# Oxct2a, Succinyl-CoA:3-ketoacid coenzyme A transferase 2A, mitochondrial in Rattus norvegicus

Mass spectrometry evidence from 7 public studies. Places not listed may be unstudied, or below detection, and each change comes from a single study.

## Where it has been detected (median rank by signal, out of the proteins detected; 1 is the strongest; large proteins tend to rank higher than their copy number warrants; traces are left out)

- spermatids  rank 120 of 4200 (1 study)
- spermatocytes  rank 200 of 4300 (1 study)
- testis  rank 320 of 3000 (4 studies, 160 to 410)
- Sertoli cells  rank 1100 of 4400 (1 study)
- brain  rank 1700 of 2800 (1 study)

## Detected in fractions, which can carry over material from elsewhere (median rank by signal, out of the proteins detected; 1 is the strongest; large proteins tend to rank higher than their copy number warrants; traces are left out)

- urine, extracellular vesicles  rank 59 of 410 (1 study)
- spermatids, manchette  rank 180 of 1700 (1 study)

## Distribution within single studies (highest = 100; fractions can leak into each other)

- testis 100
- testis 100, kidney 67

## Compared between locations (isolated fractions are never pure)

- Rattus norvegicus; testis vs liver, both fresh frozen: quantified only in testis frozen (n=4)
- Rattus norvegicus; testis vs kidney: 1.6× higher (n=4)